Rattus norvegicus Striatin 4 (Strn4)

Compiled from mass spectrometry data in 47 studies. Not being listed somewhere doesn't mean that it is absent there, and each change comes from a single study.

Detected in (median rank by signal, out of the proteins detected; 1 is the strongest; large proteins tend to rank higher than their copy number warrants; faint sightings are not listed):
visual cortex	rank 520 of 1900 (1 study)
cerebellum molecular layer	rank 890 of 5100 (1 study)
cerebellar white matter	rank 1200 of 4900 (1 study)
cortical neurons	rank 1000 of 3300 (2 studies, 680 to 1300)
hippocampus	rank 1300 of 4600 (8 studies, middle half 1200 to 1800)
medial prefrontal cortex	rank 1500 of 4500 (1 study)
frontal cortex	rank 1800 of 5800 (2 studies, 1100 to 2400)
primitive heart tube	rank 2000 of 7100 (1 study)
medial amygdala	rank 1600 of 4500 (1 study)
nucleus accumbens	rank 2000 of 5900 (2 studies, 1700 to 2400)
neocortex	rank 1600 of 3300 (1 study)
INS-1E cells	rank 2900 of 10000 (1 study)
cardiomyocytes	rank 2200 of 5500 (1 study)
right atrium	rank 2300 of 5700 (1 study)
heart primordium	rank 2600 of 7200 (1 study)
brain	rank 1900 of 3900 (3 studies, 1800 to 2100)
left atrium	rank 2300 of 5600 (1 study)
cultured neuronal cells	rank 2500 of 6300 (1 study)
INS-1 cells	rank 2300 of 5000 (1 study)
lung	rank 2800 of 7600 (2 studies, 2600 to 3000)
NR8383 cells	rank 2500 of 6000 (1 study)
PC12 cells	rank 2100 of 3900 (1 study)
cerebral cortex	rank 2100 of 3900 (1 study)
Sertoli cells	rank 2300 of 4400 (1 study)
R28 cells	rank 2300 of 4200 (1 study)
astrocytes	rank 2200 of 3700 (1 study)
left ventricle	rank 2700 of 5400 (1 study)
bone marrow mesenchymal stromal cells	rank 3100 of 7300 (1 study)
atrial cardiomyocytes	rank 2400 of 4400 (1 study)
submandibular gland	rank 2500 of 4700 (1 study)
spermatocytes	rank 2500 of 4300 (1 study)
right ventricle	rank 2800 of 5300 (1 study)
spermatids	rank 2500 of 4200 (1 study)
heart	rank 2800 of 4600 (3 studies, 2500 to 3500)
thymus	rank 2600 of 3800 (1 study)
testis	rank 3300 of 5600 (1 study)
spinal cord	rank 3700 of 6900 (2 studies, 3500 to 3900)
neurointermediate lobe of pituitary	rank 4000 of 7400 (2 studies, 3500 to 4500)

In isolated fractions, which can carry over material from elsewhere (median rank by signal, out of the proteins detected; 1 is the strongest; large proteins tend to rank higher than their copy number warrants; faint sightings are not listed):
hippocampus, synaptoneurosomes	rank 760 of 3800 (1 study)
INS-1E cells, cytoplasm	rank 1500 of 6800 (1 study)

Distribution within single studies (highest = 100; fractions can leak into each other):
fractions of INS-1E cells: cytoplasm 100, whole 40, membranes 25, nucleus 13

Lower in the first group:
angiotumoroids of primary rat breast tumor cells co-cultured with adipose-derived microvascular fragments in low-attachment culture vs spheroids of rat adipose-derived microvascular fragments grown in low-attachment culture; angiotumoroid (tumor cells plus microvascular fragments) vs microvascular fragment spheroid: 1.6× (n=4)

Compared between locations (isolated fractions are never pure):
Rattus norvegicus INS-1E cells; cytoplasm vs total lysate: 2× higher (n=3)
Rattus norvegicus INS-1E cells; membrane fraction vs total lysate: 1.9× lower (n=3)
Rattus norvegicus INS-1E cells; nucleus vs total lysate: 3.2× lower (n=3)
Rattus norvegicus; lung vs kidney: 2.1× higher (n=4)

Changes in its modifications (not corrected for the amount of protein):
S123 phosphorylation (A0A0G2JX43): differentiated rat L6 myotubes; aripiprazole vs untreated: 2.5× lower (n=4)